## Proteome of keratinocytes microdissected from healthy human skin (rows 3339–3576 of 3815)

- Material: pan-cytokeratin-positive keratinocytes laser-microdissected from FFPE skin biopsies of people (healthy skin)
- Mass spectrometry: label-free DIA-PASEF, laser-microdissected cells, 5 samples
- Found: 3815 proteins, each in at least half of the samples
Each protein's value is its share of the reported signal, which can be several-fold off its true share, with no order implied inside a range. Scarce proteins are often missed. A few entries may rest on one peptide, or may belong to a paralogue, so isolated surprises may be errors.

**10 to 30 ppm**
Symbol	Accession	Protein name
AAMP	Q13685	Angio-associated migratory cell protein
ABCA12	Q86UK0	Glucosylceramide transporter ABCA12
ABHD16A	O95870	Phosphatidylserine lipase ABHD16A
ABHD6	Q9BV23	Monoacylglycerol lipase ABHD6
ACP2	P11117	Lysosomal acid phosphatase
ACSS1	Q9NUB1	Acetyl-coenzyme A synthetase 2-like, mitochondrial
ADISSP	Q9GZN8	Adipose-secreted signaling protein
AFG2A	Q8NB90	ATPase family gene 2 protein homolog A
AKT2	P31751	RAC-beta serine/threonine-protein kinase
ALCAM	Q13740	CD166 antigen
ALG9	Q9H6U8	Alpha-1,2-mannosyltransferase ALG9
AP3M1	Q9Y2T2	AP-3 complex subunit mu-1
APOO	Q9BUR5	MICOS complex subunit MIC26
ARAP1	Q96P48	Arf-GAP with Rho-GAP domain, ANK repeat and PH domain-containing protein 1
ARFGAP1	Q8N6T3	ADP-ribosylation factor GTPase-activating protein 1
ARHGEF10L	Q9HCE6	Rho guanine nucleotide exchange factor 10-like protein
ARHGEF5	Q12774	Rho guanine nucleotide exchange factor 5
ARL6IP1	Q15041	ADP-ribosylation factor-like protein 6-interacting protein 1
ASNS	P08243	Asparagine synthetase [glutamine-hydrolyzing]
ATG3	Q9NT62	Ubiquitin-like-conjugating enzyme ATG3
ATXN10	Q9UBB4	Ataxin-10
ATXN3	P54252	Ataxin-3
AUP1	Q9Y679	Lipid droplet-regulating VLDL assembly factor AUP1
BAG1	Q99933	BAG family molecular chaperone regulator 1
BAG5	Q9UL15	BAG family molecular chaperone regulator 5
BAZ1A	Q9NRL2	Bromodomain adjacent to zinc finger domain protein 1A
BLOC1S1	P78537	Biogenesis of lysosome-related organelles complex 1 subunit 1
BLOC1S3	Q6QNY0	Biogenesis of lysosome-related organelles complex 1 subunit 3
BOLA1	Q9Y3E2	BolA-like protein 1
BPNT2	Q9NX62	Golgi-resident adenosine 3',5'-bisphosphate 3'-phosphatase
CADM1	Q9BY67	Cell adhesion molecule 1
CAPN2	P17655	Calpain-2 catalytic subunit
CARNMT1	Q8N4J0	Carnosine N-methyltransferase
CD58	P19256	Lymphocyte function-associated antigen 3
CDKN2AIP	Q9NXV6	CDKN2A-interacting protein
CEBPB	P17676	CCAAT/enhancer-binding protein beta
CEBPZ	Q03701	CCAAT/enhancer-binding protein zeta
CHD9	Q3L8U1	Chromodomain-helicase-DNA-binding protein 9
CHMP5	Q9NZZ3	Charged multivesicular body protein 5
CLN6	Q9NWW5	Ceroid-lipofuscinosis neuronal protein 6
CNOT10	Q9H9A5	CCR4-NOT transcription complex subunit 10
CNOT6L	Q96LI5	CCR4-NOT transcription complex subunit 6-like
COG3	Q96JB2	Conserved oligomeric Golgi complex subunit 3
COG5	Q9UP83	Conserved oligomeric Golgi complex subunit 5
COMMD3	Q9UBI1	COMM domain-containing protein 3
COQ5	Q5HYK3	2-methoxy-6-polyprenyl-1,4-benzoquinol methylase, mitochondrial
COTL1	Q14019	Coactosin-like protein
CPD	O75976	Carboxypeptidase D
CRYBG2	Q8N1P7	Beta/gamma crystallin domain-containing protein 2
CTDP1	Q9Y5B0	RNA polymerase II subunit A C-terminal domain phosphatase
CTDSP1	Q9GZU7	Carboxy-terminal domain RNA polymerase II polypeptide A small phosphatase 1
CUTC	Q9NTM9	Copper homeostasis protein cutC homolog
CWC15	Q9P013	Spliceosome-associated protein CWC15 homolog
CXorf38	Q8TB03	Uncharacterized protein CXorf38
CXXC1	Q9P0U4	CXXC-type zinc finger protein 1
CYP4F12	Q9HCS2	Cytochrome P450 4F12
DAP3	P51398	Small ribosomal subunit protein mS29
DCTN4	Q9UJW0	Dynactin subunit 4
DDX24	Q9GZR7	ATP-dependent RNA helicase DDX24
DFFA	O00273	DNA fragmentation factor subunit alpha
DIDO1	Q9BTC0	Death-inducer obliterator 1
DOCK9	Q9BZ29	Dedicator of cytokinesis protein 9
DOHH	Q9BU89	Deoxyhypusine hydroxylase
DPT	Q07507	Dermatopontin
DPYD	Q12882	Dihydropyrimidine dehydrogenase [NADP(+)]
DYNLT1	P63172	Dynein light chain Tctex-type 1
EEF1E1	O43324	Eukaryotic translation elongation factor 1 epsilon-1
EGLN1	Q9GZT9	Egl nine homolog 1
ELAC2	Q9BQ52	Zinc phosphodiesterase ELAC protein 2
ELOC	Q15369	Elongin-C
ERC1	Q8IUD2	ELKS/Rab6-interacting/CAST family member 1
F2	P00734	Prothrombin
FAM107B	Q9H098	Protein FAM107B
FAM120B	Q96EK7	Constitutive coactivator of peroxisome proliferator-activated receptor gamma
FAM98A	Q8NCA5	Protein FAM98A
FBXO3	Q9UK99	F-box only protein 3
FGFBP1	Q14512	Fibroblast growth factor-binding protein 1
FRMD8	Q9BZ67	FERM domain-containing protein 8
FTO	Q9C0B1	Alpha-ketoglutarate-dependent dioxygenase FTO
GABPA	Q06546	GA-binding protein alpha chain
GEMIN5	Q8TEQ6	Gem-associated protein 5
GNG5	P63218	Guanine nucleotide-binding protein G(I)/G(S)/G(O) subunit gamma-5
GOLT1B	Q9Y3E0	Vesicle transport protein GOT1B
GOSR1	O95249	Golgi SNAP receptor complex member 1
GPATCH8	Q9UKJ3	G patch domain-containing protein 8
GRPEL1	Q9HAV7	GrpE protein homolog 1, mitochondrial
GSK3A	P49840	Glycogen synthase kinase-3 alpha
GTF3C5	Q9Y5Q8	General transcription factor 3C polypeptide 5
GUSB	P08236	Beta-glucuronidase
HCAR3/HCAR2	P49019	Hydroxycarboxylic acid receptor 3
HDAC4	P56524	Histone deacetylase 4
HIBADH	P31937	3-hydroxyisobutyrate dehydrogenase, mitochondrial
HIP1	O00291	Huntingtin-interacting protein 1
HOOK3	Q86VS8	Protein Hook homolog 3
HSPB6	O14558	Heat shock protein beta-6
IGKV2-28/IGKV2D-28	A0A075B6P5	Immunoglobulin kappa variable 2-28
IMP3	Q9NV31	U3 small nucleolar ribonucleoprotein protein IMP3
INTS1	Q8N201	Integrator complex subunit 1
INTS13	Q9NVM9	Integrator complex subunit 13
INTS3	Q68E01	Integrator complex subunit 3
ITIH4	Q14624	Inter-alpha-trypsin inhibitor heavy chain H4
KCTD1	Q719H9	BTB/POZ domain-containing protein KCTD1
KRT72	Q14CN4	Keratin, type II cytoskeletal 72
L2HGDH	Q9H9P8	L-2-hydroxyglutarate dehydrogenase, mitochondrial
LARP4B	Q92615	La-related protein 4B
LLGL1	Q15334	Lethal(2) giant larvae protein homolog 1
LRRK1	Q38SD2	Leucine-rich repeat serine/threonine-protein kinase 1
MAP1S	Q66K74	Microtubule-associated protein 1S
MCEE	Q96PE7	Methylmalonyl-CoA epimerase, mitochondrial
ME1	P48163	NADP-dependent malic enzyme
MED17	Q9NVC6	Mediator of RNA polymerase II transcription subunit 17
MFSD10	Q14728	Major facilitator superfamily domain-containing protein 10
MIDEAS	Q6PJG2	Mitotic deacetylase-associated SANT domain protein
MNDA	P41218	Myeloid cell nuclear differentiation antigen
MPHOSPH6	Q99547	M-phase phosphoprotein 6
MRPL10	Q7Z7H8	Large ribosomal subunit protein uL10m
MRPL13	Q9BYD1	Large ribosomal subunit protein uL13m
MRPL21	Q7Z2W9	Large ribosomal subunit protein bL21m
MRPL27	Q9P0M9	Large ribosomal subunit protein bL27m
MRPL39	Q9NYK5	Large ribosomal subunit protein mL39
MRPL45	Q9BRJ2	Large ribosomal subunit protein mL45
MT-CO3	P00414	Cytochrome c oxidase subunit 3
MT-ND2	P03891	NADH-ubiquinone oxidoreductase chain 2
MTFR1L	Q9H019	Mitochondrial fission regulator 1-like
NACC1	Q96RE7	Nucleus accumbens-associated protein 1
NBAS	A2RRP1	NBAS subunit of NRZ tethering complex
NBEAL2	Q6ZNJ1	Neurobeachin-like protein 2
NBN	O60934	Nibrin
NCDN	Q9UBB6	Neurochondrin
NFYB	P25208	Nuclear transcription factor Y subunit beta
NIBAN1	Q9BZQ8	Protein Niban 1
NID1	P14543	Nidogen-1
NIP7	Q9Y221	60S ribosome subunit biogenesis protein NIP7 homolog
NISCH	Q9Y2I1	Nischarin
NOC4L	Q9BVI4	Nucleolar complex protein 4 homolog
NOL10	Q9BSC4	Nucleolar protein 10
NOL6	Q9H6R4	Nucleolar protein 6
NOP10	Q9NPE3	H/ACA ribonucleoprotein complex subunit 3
NR3C1	P04150	Glucocorticoid receptor
NUBP1	P53384	Cytosolic Fe-S cluster assembly factor NUBP1
NUP58	Q9BVL2	Nucleoporin p58/p45
OSBPL9	Q96SU4	Oxysterol-binding protein-related protein 9
PARP4	Q9UKK3	Protein mono-ADP-ribosyltransferase PARP4
PCM1	Q15154	Pericentriolar material 1 protein
PFAS	O15067	Phosphoribosylformylglycinamidine synthase
PHF23	Q9BUL5	PHD finger protein 23
PIGK	Q92643	GPI-anchor transamidase
PLCD1	P51178	1-phosphatidylinositol 4,5-bisphosphate phosphodiesterase delta-1
PLCH1	Q4KWH8	1-phosphatidylinositol 4,5-bisphosphate phosphodiesterase eta-1
POLDIP2	Q9Y2S7	Polymerase delta-interacting protein 2
POLR2G	P62487	DNA-directed RNA polymerase II subunit RPB7
PPP4R1	Q8TF05	Serine/threonine-protein phosphatase 4 regulatory subunit 1
PPP6R2	O75170	Serine/threonine-protein phosphatase 6 regulatory subunit 2
PRPSAP2	O60256	Phosphoribosyl pyrophosphate synthase-associated protein 2
PSMG1	O95456	Proteasome assembly chaperone 1
PSPH	P78330	Phosphoserine phosphatase
PTP4A1	Q93096	Protein tyrosine phosphatase type IVA 1
PTPN12	Q05209	Tyrosine-protein phosphatase non-receptor type 12
PTPRC	P08575	Receptor-type tyrosine-protein phosphatase C
RAB11FIP1	Q6WKZ4	Rab11 family-interacting protein 1
RAB27A	P51159	Ras-related protein Rab-27A
RAB3GAP1	Q15042	Rab3 GTPase-activating protein catalytic subunit
RAB9A	P51151	Ras-related protein Rab-9A
RABEP2	Q9H5N1	Rab GTPase-binding effector protein 2
RABGAP1L	Q5R372	Rab GTPase-activating protein 1-like
RBCK1	Q9BYM8	RanBP-type and C3HC4-type zinc finger-containing protein 1
RBPJ	Q06330	Recombining binding protein suppressor of hairless
RCL1	Q9Y2P8	RNA 3'-terminal phosphate cyclase-like protein
RCOR3	Q9P2K3	REST corepressor 3
RETREG3	Q86VR2	Reticulophagy regulator 3
RFC3	P40938	Replication factor C subunit 3
RIPK1	Q13546	Receptor-interacting serine/threonine-protein kinase 1
RNF31	Q96EP0	E3 ubiquitin-protein ligase RNF31
RNF39	Q9H2S5	RING finger protein 39
ROBO1	Q9Y6N7	Roundabout homolog 1
RPS6KB2	Q9UBS0	Ribosomal protein S6 kinase beta-2
RRM1	P23921	Ribonucleoside-diphosphate reductase large subunit
RRP15	Q9Y3B9	RRP15-like protein
RSRC1	Q96IZ7	Serine/Arginine-related protein 53
SAFB2	Q14151	Scaffold attachment factor B2
SCAP	Q12770	Sterol regulatory element-binding protein cleavage-activating protein
SCRN1	Q12765	Secernin-1
SEC13	P55735	Protein SEC13 homolog
SEC24A	O95486	Protein transport protein Sec24A
SEC61G	P60059	Protein transport protein Sec61 subunit gamma
SELENOO	Q9BVL4	Protein adenylyltransferase SelO, mitochondrial
SERPINB7	O75635	Serpin B7
SGPL1	O95470	Sphingosine-1-phosphate lyase 1
SH3YL1	Q96HL8	SH3 domain-containing YSC84-like protein 1
SIPA1L2	Q9P2F8	Signal-induced proliferation-associated 1-like protein 2
SLC12A4	J3QKM4	Solute carrier family 12 member 4
SLC29A1	Q99808	Equilibrative nucleoside transporter 1
SLC4A1AP	Q9BWU0	Kanadaptin
SLC67A1	Q96BI1	Solute carrier family 67 member A1
SMAD9/SMAD3/SMAD2	O15198	Mothers against decapentaplegic homolog 9
SMAP	O00193	Small acidic protein
SMAP2	Q8WU79	Stromal membrane-associated protein 2
SMPD4	Q9NXE4	Sphingomyelin phosphodiesterase 4
SMYD5	Q6GMV2	Protein-lysine N-trimethyltransferase SMYD5
SNAP23	O00161	Synaptosomal-associated protein 23
SNAPIN	O95295	SNARE-associated protein Snapin
SNX21	Q969T3	Sorting nexin-21
SPART	Q8N0X7	Spartin
SREK1	Q8WXA9	Splicing regulatory glutamine/lysine-rich protein 1
STAG2	Q8N3U4	Cohesin subunit SA-2
STK4	Q13043	Serine/threonine-protein kinase 4
STX6	O43752	Syntaxin-6
SVIL	O95425	Supervillin
TANC1	Q9C0D5	Protein TANC1
TBC1D10A	Q9BXI6	TBC1 domain family member 10A
TBCE	Q15813	Tubulin-specific chaperone E
TCAF2	A6NFQ2	TRPM8 channel-associated factor 2
THOC5	Q13769	THO complex subunit 5
THOP1	P52888	Thimet oligopeptidase
THUMPD3	Q9BV44	tRNA (guanine(6)-N(2))-methyltransferase THUMP3
TIMM22	Q9Y584	Mitochondrial import inner membrane translocase subunit Tim22
TIMM29	Q9BSF4	Mitochondrial import inner membrane translocase subunit Tim29
TMT1A	Q9H8H3	Thiol S-methyltransferase TMT1A
TOMM22	Q9NS69	Mitochondrial import receptor subunit TOM22 homolog
TOP2A	P11388	DNA topoisomerase 2-alpha
TRIM26	Q12899	Tripartite motif-containing protein 26
TRPM4	Q8TD43	Transient receptor potential cation channel subfamily M member 4
TTC38	Q5R3I4	Tetratricopeptide repeat protein 38
TXNDC9	O14530	Thioredoxin domain-containing protein 9
UBR5	O95071	E3 ubiquitin-protein ligase UBR5
UEVLD	Q8IX04	Ubiquitin-conjugating enzyme E2 variant 3
UFSP2	Q9NUQ7	Ufm1-specific protease 2
UTP18	Q9Y5J1	U3 small nucleolar RNA-associated protein 18 homolog
UTP4	Q969X6	U3 small nucleolar RNA-associated protein 4 homolog
VBP1	P61758	Prefoldin subunit 3
WDFY1	Q8IWB7	WD repeat and FYVE domain-containing protein 1
WDR11	Q9BZH6	WD repeat-containing protein 11
WDR3	Q9UNX4	WD repeat-containing protein 3
WDR46	O15213	WD repeat-containing protein 46
YTHDC2	Q9H6S0	3'-5' RNA helicase YTHDC2
ZC3H18	Q86VM9	Zinc finger CCCH domain-containing protein 18
ZDHHC5	Q9C0B5	Palmitoyltransferase ZDHHC5
ZPR1	O75312	Zinc finger protein ZPR1